## PAD4 – Lipase-like PAD4, Arabidopsis thaliana [Q9S745]

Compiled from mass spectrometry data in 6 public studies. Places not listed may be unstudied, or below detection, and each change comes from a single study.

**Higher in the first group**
• ciaf1-1 mutant vs wild type Col-0 [leaves of mature rosette of Arabidopsis thaliana]: 1.5-fold (n=2)
• pNHP1 line vs wild type [leaves of 28-day-old Arabidopsis thaliana plants]: 8-fold (n=3)
• pNHP2 line vs wild type [leaves of 28-day-old Arabidopsis thaliana plants]: 8.7-fold (n=3)
• snap33-1 mutant vs wild type [12-day-old Arabidopsis thaliana seedlings]: 2.5-fold (n=3)
• nitrogen starvation vs control with nitrogen, in atg5 knockout [Arabidopsis thaliana plants]: 3.9-fold (n=4)
• nitrogen starvation vs control with nitrogen, in atg7 knockout [Arabidopsis thaliana plants]: 4.5-fold (n=4)

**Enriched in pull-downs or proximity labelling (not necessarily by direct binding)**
• EDS1-YFP pull-down vs TRB1-GFP pull-down [anti-GFP pull-downs from nuclei-enriched leaf fractions of Arabidopsis thaliana plants infiltrated with Pseudomonas syringae pv. tomato DC3000 avrRps4]: quantified only in EDS1-YFP bait (n=4)
• YFP-PAD4 pull-down vs YFP alone [GFP-trap pull-downs from rosette leaves of Arabidopsis thaliana 6 h after Pf0-1 avrRps4 infiltration]: 47000-fold (n=4)